# Secretory protein (LOC100283021), Zea mays

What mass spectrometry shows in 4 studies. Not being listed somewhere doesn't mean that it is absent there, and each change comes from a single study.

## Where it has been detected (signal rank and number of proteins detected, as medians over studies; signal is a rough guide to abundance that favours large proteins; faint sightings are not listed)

- root [no. 680 of 2200 (1 study)]
- leaf [no. 700 of 1700 (1 study)]
- callus [no. 790 of 1400 (1 study)]

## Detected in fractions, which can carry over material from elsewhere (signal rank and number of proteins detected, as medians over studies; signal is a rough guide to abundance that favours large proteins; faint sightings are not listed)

- root apoplast, apoplastic fluid [no. 190 of 1200 (1 study)]

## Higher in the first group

- callus induced from immature embryo (one month) vs immature embryo, in callus induced in culture from immature zygotic embryos of maize Tuxpeño VS-535 vs immature zygotic embryos of maize Tuxpeño VS-535: quantified only in Callus from immature (n=3)